Onecut1 – Hepatocyte nuclear factor 6 in Mus musculus

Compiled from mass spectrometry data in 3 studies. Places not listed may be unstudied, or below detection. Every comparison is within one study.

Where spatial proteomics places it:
nucleus [liver]

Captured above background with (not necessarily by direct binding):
PROX1 pull-down vs control IgG — anti-PROX1 and control IgG chromatin pull-downs from crosslinked nuclear extracts of liver of adult C57BL/6N mice — quantified only in PROX1 (n=4)

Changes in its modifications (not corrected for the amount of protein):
S180 phosphorylation (O08755): long-acting glucagon analogue vs vehicle, chow diet — liver of mice — 3.6x lower (n=4)